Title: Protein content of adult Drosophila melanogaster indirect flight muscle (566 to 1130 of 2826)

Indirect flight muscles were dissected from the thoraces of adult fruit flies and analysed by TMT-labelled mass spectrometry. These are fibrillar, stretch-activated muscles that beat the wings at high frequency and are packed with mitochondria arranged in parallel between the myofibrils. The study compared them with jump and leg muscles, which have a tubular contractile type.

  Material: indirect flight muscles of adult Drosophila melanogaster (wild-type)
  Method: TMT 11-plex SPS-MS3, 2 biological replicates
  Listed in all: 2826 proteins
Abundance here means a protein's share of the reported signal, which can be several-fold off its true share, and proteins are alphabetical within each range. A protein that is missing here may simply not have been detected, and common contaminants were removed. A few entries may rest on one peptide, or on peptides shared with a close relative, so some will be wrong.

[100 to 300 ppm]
FI23916p1 (13506); Haloacid dehalogenase-like hydrolase domain-containing protein 2 (15010468); Tlr protein (18w); GEO11454p1 (A0A1B2AIV7); GEO13293p1 (A0A1B2AK09); GEO08163p1 (A0A1B2AKZ2); GEO07404p1 (A0A1B3Q3N5); GEO09668p1 (A0A1B3Q3R0); Lysine--tRNA ligase (Aats-lys-RC); Valine--tRNA ligase (Aats-val-RA); Acetyl-CoA carboxylase, isoform A (ACC); Angiotensin-converting enzyme (Acer); Medium-chain acyl-CoA ligase ACSF2, mitochondrial (Acsf2); LP07155p (AdenoK); Adenylosuccinate lyase (AdSL); 1-Acylglycerol-3-phosphate O-acyltransferase 3, isoform A (Agpat3); GTP:AMP phosphotransferase, mitochondrial (Ak3); AP-2 complex subunit alpha (alpha-Adaptin-RB); Coatomer subunit alpha (alphaCOP); Sulfhydryl oxidase (Alr); Uncharacterized protein, isoform A (anon-EST:fe2A9); 10 kDa heat shock protein, mitochondrial (anon-WO0140519.48); Adaptor protein complex 2, mu subunit, isoform A (AP-2mu); APC-like, isoform A (Apc).
Aminopeptidase P (ApepP); palmitoyl-protein hydrolase (Apt1); AT08919p (Ar7); Asparaginyl-tRNA synthetase, isoform A (AsnRS); Aspartyl-tRNA synthetase, mitochondrial, isoform A (AspRS-m); ATPase H(+)-transporting accessory protein 2 (ATP6AP2); ATP-citrate synthase (ATPCL); B52, isoform O (B52); Baramicin A2 (BaraA2); Uncharacterized protein (BBS9); CG16985 protein (BcDNA:RE30174); E2 ubiquitin-conjugating enzyme (BcDNA:RE63412); RNA helicase (bel-RB); Boule, isoform F (bol); TA01656p1 (BVR); Ca[2+] channel Muscle-specific alpha2/delta subunit, isoform A (Ca-Ma2d); Carbonic anhydrase (CAH7); Calpain-A, isoform C (CalpA); Sodium/calcium exchanger Calx (Calx); Calcineurin B2, isoform B (CanB2); Cullin-associated and neddylation-dissociated 1, isoform B (Cand1); LD23434p (Ccdc6); Chitin deacetylase-like 5, isoform J (Cda5); ADP-ribose glycohydrolase OARD1 (CG10167).
GH06154p (CG10512); CG10623 protein (CG10623); Uncharacterized protein (CG12982); AT21302p (CG14546); IP11796p (CG15003); MIP15314p (CG16936-RA); Protein arginine methyltransferase NDUFAF7 (CG17726-RA); FI19805p1 (CG17896-RB); RE05782p (CG1910); sn-1-specific diacylglycerol lipase ABHD11 (CG2059); RE33133p (Cg25C-RC); Ketoreductase domain-containing protein (CG2907); Persulfide dioxygenase ETHE1, mitochondrial (CG30022;CG30023); ribose-5-phosphate isomerase (CG30410); IP05996p (CG31126-RA); IP02589p (CG31873); Ubiquinone biosynthesis protein COQ4 homolog, mitochondrial (CG32174-RC); IP16893p (CG34242-RA); CG3476 protein (CG3476); LP10562p (CG3566-RB); FI16717p1 (CG4957-RA); SD16468p2 (CG4975-RB); ATP-dependent Clp protease proteolytic subunit (CG5045); FI02862p (CG5919-RA).
NADH-cytochrome b5 reductase (CG5946); Uncharacterized protein, isoform P (CG6043); RE50471p (CG8209); Transgelin (Chd64); V-type proton ATPase subunit (cho); CCHC-type zinc finger nucleic acid binding protein (CNBP); AT22968p (Cnx99A); Cytochrome c oxidase subunit 1 (COI); SD02225p (Coq3); RH19679p (COX7B); Cytosolic Prostaglandin E synthase (cPges); Cuticular protein 66Cb (Cpr66Cb); GH07301p (CT9987); Cytochrome c distal, isoform B (Cyt-c-d); GEO07841p1 (D.M.UKP); UMP-CMP kinase (Dak1); Dihydropteridine reductase (Dhpr); Dehydrogenase/reductase 4 (Dhrs4); Dynein light intermediate chain, isoform A (Dlic); Aldose 1-epimerase (Dmel\CG10467); Uncharacterized protein, isoform B (Dmel\CG10550); LD44267p (Dmel\CG1105); 5'-deoxynucleotidase HDDC2 (Dmel\CG11050); LD08826p (Dmel\CG12935).
Cytochrome c oxidase assembly factor 5 (Dmel\CG13018); IP09348p (Dmel\CG13144); Uncharacterized protein, isoform B (Dmel\CG13601); Nodal modulator 3 (Dmel\CG1371); GH22266p (Dmel\CG13907); IP06473p (Dmel\CG14130); GEO10187p1 (Dmel\CG14483); pyridoxal 5'-phosphate synthase (Dmel\CG15343); Synaptic plasticity regulator PANTS (Dmel\CG15908); GEO12033p1 (Dmel\CG16986); Uncharacterized protein, isoform C (Dmel\CG17734); COX assembly mitochondrial protein (Dmel\CG17996); Mitochondrial potassium channel ATP-binding subunit (Dmel\CG1824); RH72958p (Dmel\CG2076); Calcyclin-binding protein (Dmel\CG3226); Mitochondrial import inner membrane translocase subunit (Dmel\CG34132); Complex III assembly factor LYRM7 (Dmel\CG34150); RE40412p (Dmel\CG3420); MD-2-related lipid-recognition domain-containing protein (Dmel\CG34260); Leucine carboxyl methyltransferase 1 (Dmel\CG3793); Coiled-coil-helix-coiled-coil-helix domain-containing protein 7 (Dmel\CG4186); GH09380p1 (Dmel\CG42376); GH02741p3 (Dmel\CG42380); GH25683p (Dmel\CG4239).
Uridine diphosphate glucose pyrophosphatase NUDT14 (Dmel\CG42813); Uncharacterized protein, isoform A (Dmel\CG43800); S-formylglutathione hydrolase (Dmel\CG4390); FI18012p1 (Dmel\CG4984); ATP-dependent Clp protease proteolytic subunit (Dmel\CG5045); Protein phosphatase methylesterase 1 (Dmel\CG5068); GEO08987p1 (Dmel\CG5323); FI11325p (Dmel\CG5567); IP11341p (Dmel\CG5611); GH01188p (Dmel\CG5886); GH26459p (Dmel\CG5989); Uncharacterized protein, isoform C (Dmel\CG6000); RE14195p (Dmel\CG6225); Uncharacterized protein, isoform B (Dmel\CG6761); Mitochondrial import inner membrane translocase subunit Tim21 (Dmel\CG7382); Delta-1-pyrroline-5-carboxylate synthase (Dmel\CG7470); LD29322p (Dmel\CG8507); LD27406p (Dmel\CG8531); Uncharacterized protein, isoform C (Dmel\CG8547); Uncharacterized protein, isoform B (Dmel\CG8635); Uncharacterized protein, isoform A (Dmel\CG9029); ATP-binding cassette sub-family F member 2 (Dmel\CG9281); GH19483p (Dmel\CG9581); Protein MEMO1 (dMEMO).
Ectoderm-expressed 4, isoform D (Ect4); EG:131F2.3 protein (EG:131F2.3); SD06560p (EG:22E5.5); Eukaryotic translation initiation factor 1A (eIF1A); Eukaryotic translation initiation factor 3 subunit M (eIF3m); Eukaryotic initiation factor 4B (eIF4B); Eukaryotic translation initiation factor 4H1, isoform D (eIF4H1); Elongin B (EloB); RE15812p (ems); Endonuclease G (EndoG); Endonuclease G inhibitor, isoform A (EndoGI); Eukaryotic translation release factor 3, isoform C (eRF3); Fat facets, isoform D (faf); Fructose-1,6-bisphosphatase (fbp); Adrenodoxin-like protein 2, mitochondrial (Fdx2); Fimbrin (Fim); Peptidylprolyl isomerase (FK506-bp2-RA); Peptidylprolyl isomerase (Fkbp13); Flotillin 2, isoform K (Flo2); Fmr1, isoform G (Fmr1); cGMP-dependent protein kinase (for); RE45833p (Fundc1); G protein alpha s subunit, isoform E (Galphas); GCS light chain (Gclm).
Gilgamesh, isoform C (gish); Glutactin, isoform D (Glt); Glutamine synthetase (Gs1); GS1-like, isoform B (Gs1l); Glutathione synthetase (Gss2); Glutathione S transferase E13, isoform A (GstE13); L-gulonate 3-dehydrogenase (Had1); HDC11843 (HDC11843); SD04586p (HemK1); 3-hydroxyisobutyrate dehydrogenase, mitochondrial (Hibadh); Histidine triad nucleotide binding protein 1, isoform A (HINT1); Histone H2A (His2A:CG33859); H3L-like histone (His3.3A); histidine--tRNA ligase (HisRS); HMG protein Z, isoform C (HmgZ); Heme oxygenase (Ho); Hu li tai shao, isoform O (hts); IGF-II mRNA-binding protein, isoform K (Imp); L-lactate dehydrogenase (ImpL3); Iron regulatory protein 1A (Irp-1A); Iron-sulfur cluster assembly enzyme IscU (IscU); Karyopherin alpha 3 (Kap-alpha3); FI07923p (Karybeta3); Kinesin light chain, isoform B (Klc).
Karst, isoform E (kst); La related protein, isoform G (larp); Licorne (lic); Lingerer, isoform L (lig); Methionine aminopeptidase (MAP1A); FI21210p1 (MED14-RA); Peroxisomal multifunctional enzyme type 2, isoform B (Mfe2); Mitochondrial import receptor subunit TOM22 homolog (mge); Dual specificity protein phosphatase (MKP-like); Mo25, isoform B (Mo25); Modulo, isoform C (mod); Mannose-6-phosphate isomerase (Mpi); Large ribosomal subunit protein uL1m (mRpL1); EG:63B12.2 protein (mRpL16); Large ribosomal subunit protein bL28m (mRpL28); Large ribosomal subunit protein uL30m (mRpL30); Large ribosomal subunit protein mL37 (mRpL37); Mitochondrial ribosomal protein L38 (mRpL38); Mitochondrial ribosomal protein L40 (mRpL40); LD10028p (mRpL44); Large ribosomal subunit protein mL50 (mRpL50); GEO07594p1 (mRpS17); Mitochondrial ribosomal protein S23 (mRpS23); GH05406p (mRpS30).
Mitochondrial ribosomal protein S5, isoform A (mRpS5); LD12946p (MSBP); LD43650p (Mtch); Metallothionein A, isoform B (MtnA); LD33138p (Mtx2); NADH dehydrogenase (Ubiquinone) 51 kDa subunit-like 1 (ND-51L1); NADH dehydrogenase [ubiquinone] 1 beta subcomplex subunit 1 (ND-MNLL); Nedd8, isoform B (Nedd8); Neprilysin-like 21 (Nepl21); Nipsnap, isoform F (Nipsnap); NAD-dependent methylenetetrahydrofolate dehydrogenase, isoform C (Nmdmc); 5' nucleotidase B, isoform E (Nt5b); Nuclear migration protein nudC (nudC); FI09203p (Obp56d); Odorant-binding protein 99a (Obp99a); ORF (ORF); Dolichyl-diphosphooligosaccharide--protein glycosyltransferase subunit 2 (OstDelta); BcDNA.GH02220 (OXA1L); Guanylate kinase (oya); GH01724p (p47); Non-specific serine/threonine protein kinase (par-1); E3 ubiquitin-protein ligase parkin (park); Delta-aminolevulinic acid dehydratase (Pbgs); LD24646p (pch2).
Luciferin 4-monooxygenase (pdgy); Prefoldin 2, isoform B (Pfdn2); Phosphatidylserine decarboxylase proenzyme, mitochondrial (Pisd); GH14535p2 (Pmi); Serine/threonine-protein phosphatase (Pp2B-14D); protein-serine/threonine phosphatase (PpD3); Proteasome subunit beta (Prosbeta2); Proteasome subunit beta (Prosbeta4); Peroxiredoxin 2540-2 (Prx2540-2); Protein tyrosine phosphatase 36E, isoform A (Ptp36E); LD13390p (pyd3); LD15904p (pzg); IP13829p (Q0IGX7); IP15855p (Q1EBX5); IP02096p (Q1EC44); IP03739p (Q4QPS4); GM06787p (Q5U0W4); Rab11 (Rab11); Ras-related protein Rab7 (Rab7); LD44762p (Rab8); Rac1, isoform B (Rac1); Rap1 GTPase, isoform B (Rap1); CG17766 (Rbcn-3B); Receptor expression-enhancing protein (ReepB).
Uncharacterized protein Rheb (Rheb); Rho GDP-dissociation inhibitor 3 (RhoGDI); Replication in mitochondria 2, isoform C (Rim2); Romo1; Ribosomal protein L10, isoform E (RpL10); Large ribosomal subunit protein uL1 (RpL10Ab); Ribosomal protein L11, isoform B (RpL11); Large ribosomal subunit protein uL11 (RpL12); Ribosomal protein L13A, isoform C (RpL13A); Ribosomal protein L15 (RpL15); Ribosomal protein L18, isoform B (RpL18); Large ribosomal subunit protein eL21 (RpL21); Large ribosomal subunit protein eL24 (RpL24); Large ribosomal subunit protein eL34 (RpL34b); Ribosomal protein L37 (RpL37a); Regulatory particle non-ATPase 10, isoform B (Rpn10); 26S proteasome regulatory complex subunit p30 (Rpn12); GH11341p (Rpn5); Regulatory particle non-ATPase 6, isoform C (Rpn6); Regulatory particle non-ATPase 8, isoform C (Rpn8); 26S proteasome regulatory complex subunit p39A (Rpn9); GEO12513p1 (RpS14b); GEO07866p1 (RpS15Aa); Small ribosomal subunit protein uS12 (RpS23).
Small ribosomal subunit protein uS14 (RpS29); Ribosomal protein S5a, isoform B (RpS5a); Synapse-associated protein 47kD, isoform K (Sap47); FI06688p (Sc2-RA); AT14148p (Sccpdh1); RH49330p (Sccpdh2); RH54340p (Scot); AT19154p (Scox); serine--tRNA ligase (SerRS); LD24721p (Sgt); Shibire, isoform L (shi); Serine hydroxymethyltransferase (Shmt); NADH dehydrogenase (ubiquinone) complex I, assembly factor 6 homolog (sicily); RE15265p (Sms); Small ubiquitin-related modifier (smt3); GH11294p (SmydA-1); SET and MYND domain containing, arthropod-specific, member 3, isoform C (SmydA-3); LD36273p (sni); FI20257p1 (sol); Signal peptidase complex subunit 2 (Spase25); Sulfide:quinone oxidoreductase, mitochondrial (Sqor); Tyrosine-protein kinase (Src42A-RB); 40S ribosomal protein SA (sta-RD); Supervillin, isoform AE (Svil).
RE01730p (Swim); Pleiotropic regulator 1 (Tango4); Microtubule-associated protein (tau); Tequila, isoform G (teq); SD19278p (Tim23); Mitochondrial import inner membrane translocase subunit (Tim8); Mitochondrial import inner membrane translocase subunit (Tim9a); Small ribosomal subunit protein uS12m (tko); GH06739p (tn); BcDNA.GH08860 (Tps1); Putative thrombospondin (Tsp); AT08565p (Txl); Ubiquitin-conjugating enzyme E2-18 kDa (Ubc10); Ubiquitin carboxyl-terminal hydrolase (Uch); RH64870p (Ucp4A); Uncoordinated-104, isoform G (unc-104); Uncoordinated 115a, isoform G (Unc-115a); Unc-13, isoform E (unc-13); SD10334p (unc-45); Methionine aminopeptidase 2 (und); Ubiquinol-cytochrome c reductase complex assembly factor 1 (Uqcc1); Ubiquitin carboxyl-terminal hydrolase (Usp14); Ubiquitin carboxyl-terminal hydrolase (Usp5); H(+)-transporting two-sector ATPase (Vha68-3).
Vacuolar protein sorting-associated protein 29 (Vps29); Vacuolar protein sorting-associated protein 35 (Vps35); Vacuolar protein sorting 60, isoform B (Vps60); carnitine O-palmitoyltransferase (whd); LD37574p (yps); Peptidylprolyl isomerase (zda).

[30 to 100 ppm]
GEO07409p1 (A0A1B2AJV1); GEO11434p1 (A0A1B2AL12); IP02459p (A0JQ38); Acyl-CoA binding protein 1, isoform A (Acbp1); adenylate cyclase (ACXD); aldehyde dehydrogenase (NAD(+)) (Aldh7A1); Carboxylic ester hydrolase (alpha-Est7); Alpha-amylase (Amy-p); Aquaporin (AQP); ADP ribosylation factor at 102F, isoform B (Arf102F); ADP ribosylation factor at 79F, isoform J (Arf79F); AT26678p (Arp53D); Arp2/3 complex 34 kDa subunit (Arpc2); Arsenic resistance protein 2, isoform E (Ars2); Asparaginyl-tRNA synthetase, mitochondrial (AsnRS-m); Antioxidant 1 copper chaperone, isoform A (Atox1); Anoctamin (Axs-RB); FI02875p (B5RIJ9); Glutaredoxin (BcDNA:RH03087); RH09070p (BcDNA:RH09070); Bendless, isoform B (ben); Uncharacterized protein (BG:DS06874.7); Burgundy, isoform B (bur).
Protein MIX23 (Ccdc58); Smallish, isoform F (CG1055); RE04093p (CG11030); Proteasome subunit beta (CG11981); CG12105 (CG12105); RH10820p (CG12170); RH21460p (CG13364-RA); MIP32353p1 (CG13422-RA); AT05371p (CG14011); Titin (CG14896); CG1560 (CG1560); IP07052p (CG15653); GM15464p (CG30122-RB); Ubiquinone biosynthesis protein (CG30493-RB); RH18256p (CG32068-RB); Uncharacterized protein, isoform C (CG32566); GH07187p (CG32694-RB); Uncharacterized protein, isoform A (CG33085); IP20606p (CG33228-RA); MIP28909p (CG40451-RA); RE01687p (CG4446); Large ribosomal subunit protein mL62 (CG6094); RH25557p (CG6972).
Uncharacterized protein, isoform C (CG9146); Serine/threonine-protein phosphatase (CG9156); Uncharacterized protein, isoform F (CG9216); Glyoxylate reductase/hydroxypyruvate reductase (CG9332); FXNA-like protease (CG9416-PA); RH51491p (CG9511); GH02741p1 (CG9865(uORF1)); Chromator, isoform A (Chro); Ciz1 zinc finger protein, isoform A (Ciz1); Casein kinase ialpha, isoform D (CkIalpha); Comatose, isoform B (comt); 2-methoxy-6-polyprenyl-1,4-benzoquinol methylase, mitochondrial (Coq5); 5-demethoxyubiquinone hydroxylase, mitochondrial (Coq7); Cytochrome c oxidase subunit 8, isoform A (COX8); Cellular repressor of E1A-stimulated genes CREG (CREG); CR6-interacting factor (CRIF); Crk oncogene, isoform E (Crk); GH01592p (CtsK2); Nocturnin (cu); Cullin 2, isoform A (Cul2); Cytochrome P450 9f3 (Cyp9f3); D-2-hydroxyglutarate dehydrogenase, mitochondrial (D2hgdh); Dek, isoform B (Dek).
Dynein heavy chain at 93AB, isoform B (Dhc93AB); Dipeptidase C, isoform A (Dip-C); LD34157p (Dmel\CG10184); Uncharacterized protein, isoform B (Dmel\CG10731); Methylthioribose-1-phosphate isomerase (Dmel\CG11334); Uncharacterized protein, isoform C (Dmel\CG12024); Ribokinase (Dmel\CG13369); GH15728p (Dmel\CG13917); Uncharacterized protein, isoform C (Dmel\CG13954); MIP13653p (Dmel\CG14752); BcDNA.GH03377 (Dmel\CG17712); Nuclear protein MDM1 (Dmel\CG17816); RE57978p (Dmel\CG18528); Zinc carboxypeptidase A 1 (Dmel\CG2915); Uncharacterized protein, isoform C (Dmel\CG30122); GEO08105p1 (Dmel\CG30197); Aminopeptidase (Dmel\CG32473); IP15859p (Dmel\CG33170); Isochorismatase domain-containing protein 1 (Dmel\CG3663); GH15104p1 (Dmel\CG42307); Ubiquitin thioesterase OTU (Dmel\CG4603); FI03324p (Dmel\CG4752); allantoinase (Dmel\CG6106).
N-acyl-aliphatic-L-amino acid amidohydrolase (Dmel\CG6726); Enoyl-CoA hydratase domain-containing protein 3, mitochondrial (Dmel\CG6984); RH57257p (Dmel\CG7322); Uncharacterized protein, isoform B (Dmel\CG7611); SD17025p (Dmel\CG7632); Arginine-hydroxylase NDUFAF5, mitochondrial (Dmel\CG8067); omega-amidase (Dmel\CG8132); RH17287p (Dmel\CG9360); Uncharacterized protein (DMG8-chr3R.14.009); GH05942p (DmTOM1); Amino acid transporter (Eaat1); Eb1, isoform E (Eb1); EG:132E8.3 protein (EG:132E8.3); Eukaryotic translation initiation factor 2 subunit 2 (eIF-2beta-RA); Eukaryotic translation initiation factor 3 subunit J (eIF3j); SD03848p (eIF4G2); Elongator complex protein 4 (Elp4); ER membrane protein complex 1, isoform A (EMC1); Endophilin-A (EndoA); Eukaryotic translation release factor 1, isoform H (eRF1); Fatty acid (Long chain) transport protein, isoform A (Fatp1); rRNA 2'-O-methyltransferase fibrillarin (Fib-RA); Fermitin 2 (Fit2).
Ste20-like protein kinase (fray); Trifunctional purine biosynthetic protein adenosine-3 (Gart); G protein beta-subunit 13F, isoform C (Gbeta13F); GH14572p (Gbp2); AT27789p (glo); GEO09476p1 (glob1); Golgin 104 (Golgin104); Trafficking protein particle complex subunit 11 (gry); LD04004p (GstE7); HDC17204 (HDC17204); hydroxymethylbilane synthase (Hmbs); CG17950-PA (HmgD); 3-hydroxy-3-methylglutaryl coenzyme A synthase (Hmgs); Hoi-polloi, isoform B (hoip); Ionotropic receptor 60e (Ir60e); GH11385p (Irc); FI13730p (janA-RB); FAD-dependent oxidoreductase domain-containing protein 1 homolog (l(2)37Bb); Lissencephaly-1 homolog (Lis-1); Lipin, isoform G (Lpin); Liquid facets, isoform G (lqf); Lava lamp, isoform D (lva); RNA helicase (mahe).
Maltase A6, isoform C (Mal-A6); Protein phosphatase 1 regulatory subunit 12B (Mbs); GEO12235p1 (Mia40); Myosin light chain cytoplasmic, isoform B (Mlc-c); Peptidylprolyl cis-trans isomerase (Moca-cyp); EG:BACH48C10.6 protein (mRpL14); Large ribosomal subunit protein uL15m (mRpL15); Mitochondrial ribosomal protein L3 (mRpL3); Large ribosomal subunit protein mL39 (mRpL39-RA); Large ribosomal subunit protein uL29m (mRpL47); Mitochondrial ribosomal protein S11 (mRpS11); Small ribosomal subunit protein mS40 (mRpS18B); Ribosome-recycling factor, mitochondrial (mRRF1); Mushroom-body expressed, isoform I (mub); Lysosomal-trafficking regulator (mv); N(Alpha)-acetyltransferase 15/16, isoform A (Naa15-16); Numb-associated kinase, isoform E (Nak); NADH-ubiquinone oxidoreductase chain 5 (ND5); Neural Lazarillo (NLaz); GH08677p (nmd); No on or off transient A, isoform D (nonA); N-ethylmaleimide-sensitive factor 2, isoform B (Nsf2); IP01903p (Obp56g).
Oxysterol-binding protein (Osbp); Osiris 12 (Osi12); Protein-L-isoaspartate O-methyltransferase (Pcmt); Phosphoethanolamine cytidylyltransferase, isoform D (Pect); GEO07746p1 (Pfdn1); Prefoldin 5, isoform B (Pfdn5); Probable prefoldin subunit 6 (Pfdn6); Phosphoglycerate mutase 5, isoform B (Pgam5); Phosphomannomutase 45A (Pgm2a); Non-specific serine/threonine protein kinase (Pkcdelta); Pollux, isoform F (plx); Proteasome subunit beta (Prosbeta5); 1-Cys peroxiredoxin (Prx6a); Phagocyte signaling-impaired protein (psidin-RA); IP03587p (Q29QH7); IP11908p (Q29QT3); Kinesin-like protein (Q6NNT8); Quaking related 58E-2, isoform A (qkr58E-2); LD39986p (Rab10); LD28840p (Rab35); GH15984p (RhoGAP1A); Mitogen-activated protein kinase (rl-RB); Large ribosomal subunit protein uL14 (RpL17A).
Regulatory particle non-ATPase 13, isoform G (Rpn13); 40S ribosomal protein S24 (RpS24); Small ribosomal subunit protein eS28 (RpS28b); AT28212p (Rpt3R); Regulatory particle triple-A ATPase 6-related (Rpt6R); NAD(P)H oxidoreductase RTN4IP1, mitochondrial (Rtn4ip1); Calcium-binding protein (Scp2); Uncharacterized protein, isoform B (sdr2); GH07711p (sds22); Secretory 16, isoform E (Sec16); Protein transport protein SEC23 (Sec23); Protein transport protein Sec31A (Sec31); LD40489p (SF2); EG:22E5.8 protein (Sik2); GEO01805p1 (SkpB); Sorbitol dehydrogenase (Sord2); Spaghetti-squash activator, isoform C (sqa); Signal recognition particle subunit SRP72 (Srp72); LIM domain-containing protein (stck); Starvin, isoform F (stv); LD46328p (Synd); Complex I assembly factor TIMMDC1, mitochondrial (Timmdc1); Tricornered, isoform B (trc).
Tetraspanin (Tsp3A); Tetraspanin (Tsp96F); TRPL translocation defect 14, isoform C (Ttd14); CG2257 (UbcE2H); Ubiquitin carboxyl-terminal hydrolase (Uch-L5); Unextended protein (uex); ufd2; RH73259p (Vajk1); LD27203p (Vajk4); VAMP-associated protein 33kDa, isoform A (Vap33); Vacuolar H[+] ATPase 36kD subunit 3, isoform C (Vha36-3); RH72336p (Vps2); Vacuolar protein sorting-associated protein VTA1 homolog (Vta1); Serine/threonine protein phosphatase 2A regulatory subunit (wdb); Protein YIF1 (Yif1); AT15149p (yuri).